== Mus musculus Fzd5 Frizzled-5 ==

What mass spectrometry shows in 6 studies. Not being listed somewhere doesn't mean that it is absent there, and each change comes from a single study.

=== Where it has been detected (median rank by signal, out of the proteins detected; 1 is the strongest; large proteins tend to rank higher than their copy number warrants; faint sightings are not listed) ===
- retina | rank 3300 of 7500 (2 studies, 2500 to 4200)
- small intestine epithelium | rank 3200 of 4900 (1 study)
- intestine | rank 4900 of 8000 (1 study)
- hepatoma cells | rank 6000 of 8600 (1 study)

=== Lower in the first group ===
- wild-type C. rodentium-attached cells (6 dpi) vs uninfected [EpCAM+ colonic epithelial cells sorted from distal colon of C57BL/6 mice]: 2.1× (n=3)
- CRM12 C. rodentium-attached cells (6 dpi) vs uninfected [EpCAM+ colonic epithelial cells sorted from distal colon of C57BL/6 mice]: 1.9× (n=3)